Proteins in depleted blood plasma from people with lung cancer without bone metastasis [1-272 of 4897]

Blood plasma was collected in EDTA tubes from patients with lung cancer whose disease had not spread to bone. The most abundant plasma proteins, including albumin, IgG, IgA, fibrinogen and transferrin, were largely removed with magnetic beads before digestion, so that less abundant proteins could be measured by data-independent acquisition mass spectrometry.

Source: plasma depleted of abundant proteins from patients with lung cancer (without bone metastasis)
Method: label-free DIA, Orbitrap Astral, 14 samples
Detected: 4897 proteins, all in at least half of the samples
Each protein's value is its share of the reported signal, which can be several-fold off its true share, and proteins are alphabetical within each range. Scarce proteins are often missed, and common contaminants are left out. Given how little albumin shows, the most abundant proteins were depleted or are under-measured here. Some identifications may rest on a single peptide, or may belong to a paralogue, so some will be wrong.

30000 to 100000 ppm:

| gene name | protein id | description |
| --- | --- | --- |
| ALB | P02768 | Albumin |
| APOA1 | P02647 | Apolipoprotein A-I |
| PF4 | P02776 | Platelet factor 4 |

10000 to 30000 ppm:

| gene | accession | protein |
| --- | --- | --- |
| ACTB/ACTG1 | P60709 | Actin, cytoplasmic 1 |
| FGA | P02671 | Fibrinogen alpha chain |
| HRG | P04196 | Histidine-rich glycoprotein |
| IGHG1 | P01857 | Immunoglobulin heavy constant gamma 1 |
| IGHM | P01871 | Immunoglobulin heavy constant mu |
| KNG1 | P01042 | Kininogen-1 |
| VTN | P04004 | Vitronectin |

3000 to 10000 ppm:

| symbol | accession | description |
| --- | --- | --- |
| ACTN1 | P12814 | Alpha-actinin-1 |
| APOA2 | P02652 | Apolipoprotein A-II |
| APOB | P04114 | Apolipoprotein B-100 |
| APOC1 | P02654 | Apolipoprotein C-I |
| APOC2 | P02655 | Apolipoprotein C-II |
| APOC3 | P02656 | Apolipoprotein C-III |
| APOE | P02649 | Apolipoprotein E |
| APOH | P02749 | Beta-2-glycoprotein 1 |
| CLU | P10909 | Clusterin |
| F11 | P03951 | Coagulation factor XI |
| FGB | P02675 | Fibrinogen beta chain |
| FGG | P02679 | Fibrinogen gamma chain |
| FLNA | P21333 | Filamin-A |
| GSN | P06396 | Gelsolin |
| HABP2 | Q14520 | Factor VII-activating protease |
| HP | P00738 | Haptoglobin |
| HPX | P02790 | Hemopexin |
| IGHA1 | P01876 | Immunoglobulin heavy constant alpha 1 |
| IGHG2 | P01859 | Immunoglobulin heavy constant gamma 2 |
| IGKC | P01834 | Immunoglobulin kappa constant |
| IGLL5 | B9A064 | Immunoglobulin lambda-like polypeptide 5 |
| ILK | Q13418 | Scaffold protein ILK |
| ITGA2B | P08514 | Integrin alpha-IIb |
| ITGB3 | P05106 | Integrin beta-3 |
| MYH9 | P35579 | Myosin-9 |
| MYL6 | P60660 | Myosin light polypeptide 6 |
| ORM1 | P02763 | Alpha-1-acid glycoprotein 1 |
| PLG | P00747 | Plasminogen |
| PPBP | P02775 | Platelet basic protein |
| RAP1A | P62834 | Ras-related protein Rap-1A |
| SERPINA1 | P01009 | Alpha-1-antitrypsin |
| TF | P02787 | Serotransferrin |
| THBS1 | P07996 | Thrombospondin-1 |
| TLN1 | Q9Y490 | Talin-1 |
| TUBA4A | P68366 | Tubulin alpha-4A chain |
| TUBB1 | Q9H4B7 | Tubulin beta-1 chain |
| YWHAZ | P63104 | 14-3-3 protein zeta/delta |

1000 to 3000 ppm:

| gene | accession | protein name |
| --- | --- | --- |
| A1BG | P04217 | Alpha-1B-glycoprotein |
| A2M | P01023 | Alpha-2-macroglobulin |
| AHSG | P02765 | Alpha-2-HS-glycoprotein |
| AMBP | P02760 | Protein AMBP |
| ANG | P03950 | Angiogenin |
| APOA4 | P06727 | Apolipoprotein A-IV |
| APOC4 | P55056 | Apolipoprotein C-IV |
| APOD | P05090 | Apolipoprotein D |
| APOM | O95445 | Apolipoprotein M |
| ARSB | P15848 | Arylsulfatase B |
| ATP2A3 | Q93084 | Sarcoplasmic/endoplasmic reticulum calcium ATPase 3 |
| ATP5F1A | P25705 | ATP synthase F(1) complex subunit alpha, mitochondrial |
| ATP5F1B | P06576 | ATP synthase F(1) complex subunit beta, mitochondrial |
| C1QB | P02746 | Complement C1q subcomponent subunit B |
| C1QC | P02747 | Complement C1q subcomponent subunit C |
| C1R | P00736 | Complement C1r subcomponent |
| C3 | P01024 | Complement C3 |
| C4B | P0C0L5 | Complement C4-B |
| C4BPA | P04003 | C4b-binding protein alpha chain |
| CAPZB | P47756 | F-actin-capping protein subunit beta |
| CAVIN2 | O95810 | Caveolae-associated protein 2 |
| CD47 | Q08722 | Leukocyte surface antigen CD47 |
| CD5L | O43866 | CD5 antigen-like |
| CD9 | P21926 | CD9 antigen |
| CDH1 | P12830 | Cadherin-1 |
| CFH | P08603 | Complement factor H |
| CFHR1 | Q03591 | Complement factor H-related protein 1 |
| CFHR2 | P36980 | Complement factor H-related protein 2 |
| CFHR5 | Q9BXR6 | Complement factor H-related protein 5 |
| CMTM5 | Q96DZ9 | CKLF-like MARVEL transmembrane domain-containing protein 5 |
| COLEC10 | Q9Y6Z7 | Collectin-10 |
| COLEC11 | Q9BWP8 | Collectin-11 |
| CPB2 | Q96IY4 | Carboxypeptidase B2 |
| CYB5R3 | P00387 | NADH-cytochrome b5 reductase 3 |
| EHD3 | Q9NZN3 | EH domain-containing protein 3 |
| F13A1 | P00488 | Coagulation factor XIII A chain |
| F2 | P00734 | Prothrombin |
| F5 | P12259 | Coagulation factor V |
| FCN2 | Q15485 | Ficolin-2 |
| FERMT3 | Q86UX7 | Fermitin family homolog 3 |
| FHL1 | Q13642 | Four and a half LIM domains protein 1 |
| FN1 | P02751 | Fibronectin |
| GAPDH | P04406 | Glyceraldehyde-3-phosphate dehydrogenase |
| GC | P02774 | Vitamin D-binding protein |
| GNAI2 | P04899 | Guanine nucleotide-binding protein G(i) subunit alpha-2 |
| GP1BA | P07359 | Platelet glycoprotein Ib alpha chain |
| GP1BB | P13224 | Platelet glycoprotein Ib beta chain |
| GP9 | P14770 | Platelet glycoprotein IX |
| HBA1 | P69905 | Hemoglobin subunit alpha |
| HBB | P68871 | Hemoglobin subunit beta |
| HSPD1 | P10809 | 60 kDa heat shock protein, mitochondrial |
| IDH2 | P48735 | Isocitrate dehydrogenase [NADP], mitochondrial |
| IGFBP3 | P17936 | Insulin-like growth factor-binding protein 3 |
| IGFBP5 | P24593 | Insulin-like growth factor-binding protein 5 |
| IGHG3 | P01860 | Immunoglobulin heavy constant gamma 3 |
| IGHV3-7 | P01780 | Immunoglobulin heavy variable 3-7 |
| IGHV3-72 | A0A0B4J1Y9 | Immunoglobulin heavy variable 3-72 |
| IGHV3-74 | A0A0B4J1X5 | Immunoglobulin heavy variable 3-74 |
| IGKV3-11 | P04433 | Immunoglobulin kappa variable 3-11 |
| IGKV3-20 | P01619 | Immunoglobulin kappa variable 3-20 |
| IGKV3-7 | A0A075B6H7 | Probable non-functional immunoglobulin kappa variable 3-7 |
| IGLC7 | A0M8Q6 | Immunoglobulin lambda constant 7 |
| ITGB1 | P05556 | Integrin beta-1 |
| ITIH2 | P19823 | Inter-alpha-trypsin inhibitor heavy chain H2 |
| ITIH4 | Q14624 | Inter-alpha-trypsin inhibitor heavy chain H4 |
| JCHAIN | P01591 | Immunoglobulin J chain |
| KLKB1 | P03952 | Plasma kallikrein |
| LIMS1 | P48059 | LIM and senescent cell antigen-like-containing domain protein 1 |
| LMAN2 | Q12907 | Vesicular integral-membrane protein VIP36 |
| LPA | P08519 | Apolipoprotein(a) |
| LTBP1 | Q14766 | Latent-transforming growth factor beta-binding protein 1 |
| LTF | P02788 | Lactotransferrin |
| MASP2 | O00187 | Mannan-binding lectin serine protease 2 |
| MMRN1 | Q13201 | Multimerin-1 |
| MYH14 | Q7Z406 | Myosin-14 |
| MYL12B/MYL12A | O14950 | Myosin regulatory light chain 12B |
| MYL9 | P24844 | Myosin regulatory light polypeptide 9 |
| NAP1L4 | Q99733 | Nucleosome assembly protein 1-like 4 |
| NPEPPS | P55786 | Puromycin-sensitive aminopeptidase |
| NTF3 | P20783 | Neurotrophin-3 |
| ORM2 | P19652 | Alpha-1-acid glycoprotein 2 |
| PARVB | Q9HBI1 | Beta-parvin |
| PFN1 | P07737 | Profilin-1 |
| PKM | P14618 | Pyruvate kinase PKM |
| PLEK | P08567 | Pleckstrin |
| PON1 | P27169 | Serum paraoxonase/arylesterase 1 |
| PON3 | Q15166 | Serum paraoxonase/lactonase 3 |
| PRG4 | Q92954 | Proteoglycan 4 |
| PROS1 | P07225 | Vitamin K-dependent protein S |
| PTGS1 | P23219 | Prostaglandin G/H synthase 1 |
| RAB10 | P61026 | Ras-related protein Rab-10 |
| RAB27B | O00194 | Ras-related protein Rab-27B |
| RAB6B | Q9NRW1 | Ras-related protein Rab-6B |
| RAC1 | P63000 | Ras-related C3 botulinum toxin substrate 1 |
| RAP1B | P61224 | Ras-related protein Rap-1b |
| RPS27A | P62979 | Ubiquitin-ribosomal protein eS31 fusion protein |
| RSU1 | Q15404 | Ras suppressor protein 1 |
| RTN4 | Q9NQC3 | Reticulon-4 |
| SAA4 | P35542 | Serum amyloid A-4 protein |
| SERPINA3 | P01011 | Alpha-1-antichymotrypsin |
| SERPINC1 | P01008 | Antithrombin-III |
| SERPINF2 | P08697 | Alpha-2-antiplasmin |
| SERPING1 | P05155 | Plasma protease C1 inhibitor |
| SLC2A3 | P11169 | Solute carrier family 2, facilitated glucose transporter member 3 |
| SPP2 | Q13103 | Secreted phosphoprotein 24 |
| STOM | P27105 | Stomatin |
| STOML3 | Q8TAV4 | Stomatin-like protein 3 |
| TBXAS1 | P24557 | Thromboxane-A synthase |
| TPM3 | P06753 | Tropomyosin alpha-3 chain |
| TPM4 | P67936 | Tropomyosin alpha-4 chain |
| TREML1 | Q86YW5 | Trem-like transcript 1 protein |
| TTR | P02766 | Transthyretin |
| TUBA1C | Q9BQE3 | Tubulin alpha-1C chain |
| TUBB4B | P68371 | Tubulin beta-4B chain |
| VCL | P18206 | Vinculin |
| VWF | P04275 | von Willebrand factor |
| WDR1 | O75083 | WD repeat-containing protein 1 |
| YWHAE | P62258 | 14-3-3 protein epsilon |
| ZYX | Q15942 | Zyxin |

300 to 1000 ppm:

| gene | accession | protein name |
| --- | --- | --- |
| ACTBL2 | Q562R1 | Beta-actin-like protein 2 |
| ACTR3 | P61158 | Actin-related protein 3 |
| ALDOA | P04075 | Fructose-bisphosphate aldolase A |
| APMAP | Q9HDC9 | Adipocyte plasma membrane-associated protein |
| APOA5 | Q6Q788 | Apolipoprotein A-V |
| ARF4 | P18085 | ADP-ribosylation factor 4 |
| ARHGAP18 | Q8N392 | Rho GTPase-activating protein 18 |
| ARPC2 | O15144 | Actin-related protein 2/3 complex subunit 2 |
| ARPC4 | P59998 | Actin-related protein 2/3 complex subunit 4 |
| ARPC5 | O15511 | Actin-related protein 2/3 complex subunit 5 |
| ATP5PB | P24539 | ATP synthase peripheral stalk subunit b, mitochondrial |
| C1QA | P02745 | Complement C1q subcomponent subunit A |
| C5 | P01031 | Complement C5 |
| C9 | P02748 | Complement component C9 |
| CALD1 | Q05682 | Caldesmon |
| CALM1/CALM2/CALM3 | P0DP23 | Calmodulin-1 |
| CALR | P27797 | Calreticulin |
| CAMP | P49913 | Cathelicidin antimicrobial peptide |
| CANX | P27824 | Calnexin |
| CAP1 | Q01518 | Adenylyl cyclase-associated protein 1 |
| CAPZA1 | P52907 | F-actin-capping protein subunit alpha-1 |
| CCL18 | P55774 | C-C motif chemokine 18 |
| CCL5 | P13501 | C-C motif chemokine 5 |
| CCT7 | Q99832 | T-complex protein 1 subunit eta |
| CD36 | P16671 | Platelet glycoprotein 4 |
| CFB | P00751 | Complement factor B |
| CFL1 | P23528 | Cofilin-1 |
| CLIC1 | O00299 | Chloride intracellular channel protein 1 |
| CLTC | Q00610 | Clathrin heavy chain 1 |
| COL18A1 | P39060 | Collagen alpha-1(XVIII) chain |
| COX4I1 | P13073 | Cytochrome c oxidase subunit 4 isoform 1, mitochondrial |
| COX5B | P10606 | Cytochrome c oxidase subunit 5B, mitochondrial |
| CP | P00450 | Ceruloplasmin |
| CPN1 | P15169 | Carboxypeptidase N catalytic chain |
| CS | O75390 | Citrate synthase, mitochondrial |
| CSRP1 | P21291 | Cysteine and glycine-rich protein 1 |
| CYC1 | P08574 | Cytochrome c1, heme protein, mitochondrial |
| EEF1A1/EEF1A1P5 | P68104 | Elongation factor 1-alpha 1 |
| ENDOD1 | O94919 | Endonuclease domain-containing 1 protein |
| ENO1 | P06733 | Alpha-enolase |
| F12 | P00748 | Coagulation factor XII |
| FLNB | O75369 | Filamin-B |
| GNAQ | P50148 | Guanine nucleotide-binding protein G(q) subunit alpha |
| GP5 | P40197 | Platelet glycoprotein V |
| GPX1 | P07203 | Glutathione peroxidase 1 |
| HK1 | P19367 | Hexokinase-1 |
| HLA-A | P04439 | HLA class I histocompatibility antigen, A alpha chain |
| HSP90B1 | P14625 | Endoplasmin |
| HSPA5 | P11021 | Endoplasmic reticulum chaperone BiP |
| HSPA6 | P17066 | Heat shock 70 kDa protein 6 |
| HSPA8 | P11142 | Heat shock cognate 71 kDa protein |
| HSPE1 | P61604 | 10 kDa heat shock protein, mitochondrial |
| IGHA2 | P01877 | Immunoglobulin heavy constant alpha 2 |
| IGHG4 | P01861 | Immunoglobulin heavy constant gamma 4 |
| IGHV3-30/IGHV3-30-5 | P01768 | Immunoglobulin heavy variable 3-30 |
| IGHV4-34 | P06331 | Immunoglobulin heavy variable 4-34 |
| IGHV6-1 | A0A0B4J1U7 | Immunoglobulin heavy variable 6-1 |
| IGKV2-29 | A2NJV5 | Immunoglobulin kappa variable 2-29 |
| IGKV3D-20 | A0A0C4DH25 | Immunoglobulin kappa variable 3D-20 |
| IGKV4-1 | P06312 | Immunoglobulin kappa variable 4-1 |
| IGLV1-47 | P01700 | Immunoglobulin lambda variable 1-47 |
| IGLV7-46 | A0A075B6I9 | Immunoglobulin lambda variable 7-46 |
| ITIH1 | P19827 | Inter-alpha-trypsin inhibitor heavy chain H1 |
| LCP2 | Q13094 | Lymphocyte cytosolic protein 2 |
| LDHA | P00338 | L-lactate dehydrogenase A chain |
| LDHB | P07195 | L-lactate dehydrogenase B chain |
| LECT2 | O14960 | Leukocyte cell-derived chemotaxin-2 |
| LYZ | P61626 | Lysozyme C |
| MAOB | P27338 | Amine oxidase [flavin-containing] B |
| MGP | P08493 | Matrix Gla protein |
| MSN | P26038 | Moesin |
| NIPSNAP3A | Q9UFN0 | Protein NipSnap homolog 3A |
| P0DOX7 | P0DOX7 | Immunoglobulin kappa light chain |
| PCOLCE | Q15113 | Procollagen C-endopeptidase enhancer 1 |
| PDIA3 | P30101 | Protein disulfide-isomerase A3 |
| PDLIM1 | O00151 | PDZ and LIM domain protein 1 |
| PGRMC1 | O00264 | Membrane-associated progesterone receptor component 1 |
| PLEC | Q15149 | Plectin |
| PLTP | P55058 | Phospholipid transfer protein |
| PPIA | P62937 | Peptidyl-prolyl cis-trans isomerase A |
| PPIB | P23284 | Peptidyl-prolyl cis-trans isomerase B |
| PPIF | P30405 | Peptidyl-prolyl cis-trans isomerase F, mitochondrial |
| PRDX3 | P30048 | Thioredoxin-dependent peroxide reductase, mitochondrial |
| PRDX4 | Q13162 | Peroxiredoxin-4 |
| PRDX6 | P30041 | Peroxiredoxin-6 |
| PSTPIP2 | Q9H939 | Proline-serine-threonine phosphatase-interacting protein 2 |
| RAB11A | P62491 | Ras-related protein Rab-11A |
| RAB1B | Q9H0U4 | Ras-related protein Rab-1B |
| S100A4 | P26447 | Protein S100-A4 |
| SELENOP | P49908 | Selenoprotein P |
| SELP | P16109 | P-selectin |
| SERPIND1 | P05546 | Heparin cofactor 2 |
| SHROOM3 | Q8TF72 | Protein Shroom3 |
| SLC25A3 | Q00325 | Solute carrier family 25 member 3 |
| SLC25A5 | P05141 | ADP/ATP translocase 2 |
| SLPI | P03973 | Antileukoproteinase |
| SOD2 | P04179 | Superoxide dismutase [Mn], mitochondrial |
| SPARC | P09486 | SPARC |
| SPP1 | P10451 | Osteopontin |
| SRC | P12931 | Proto-oncogene tyrosine-protein kinase Src |
| TPM1 | P09493 | Tropomyosin alpha-1 chain |
| TUBB | P07437 | Tubulin beta chain |
| TWF2 | Q6IBS0 | Twinfilin-2 |
| VDAC2 | P45880 | Non-selective voltage-gated ion channel VDAC2 |
| VDAC3 | Q9Y277 | Non-selective voltage-gated ion channel VDAC3 |
| VPS41 | P49754 | Vacuolar protein sorting-associated protein 41 homolog |

Albumin, apolipoproteins, fibrinogen chains and immunoglobulins still rank near the top despite depletion, because removal is never complete. Many platelet proteins also rank highly, including platelet factor 4, platelet basic protein, integrin alpha-IIb, integrin beta-3, tubulin beta-1, talin-1 and thrombospondin-1. This points to platelets or platelet-derived material carried into the plasma preparation.